## SP_0770 (ABC transporter ATP-binding protein), Streptococcus pneumoniae

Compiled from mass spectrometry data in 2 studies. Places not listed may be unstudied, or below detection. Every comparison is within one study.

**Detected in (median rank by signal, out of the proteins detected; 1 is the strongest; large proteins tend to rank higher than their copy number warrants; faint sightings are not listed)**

cultured cells | rank 250 of 1100 (2 studies, 200 to 300)

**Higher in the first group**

in vivo-mimicking metal medium (IVM-CDM) vs standard CDM — Streptococcus pneumoniae strain BHN100 cultured to exponential phase — 1.7x (n=3)
in vivo-mimicking metal medium (IVM-CDM) vs standard CDM — Streptococcus pneumoniae strain BHN418 cultured to exponential phase — 2x (n=3)